**EHI_194540 (Pore-forming peptide amoebapore B), Entamoeba histolytica**

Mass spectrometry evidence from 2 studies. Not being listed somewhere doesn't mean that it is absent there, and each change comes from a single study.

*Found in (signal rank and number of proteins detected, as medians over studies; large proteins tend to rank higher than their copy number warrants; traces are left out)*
- cultured cells | #200 of 1800 (1 study)
- 3D intestinal model (Homo sapiens with Entamoeba histolytica) | #370 of 1200 (1 study)

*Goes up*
- Entamoeba histolytica infection vs uninfected — 3D intestinal tissue model of human colon — quantified only in infected (n=3)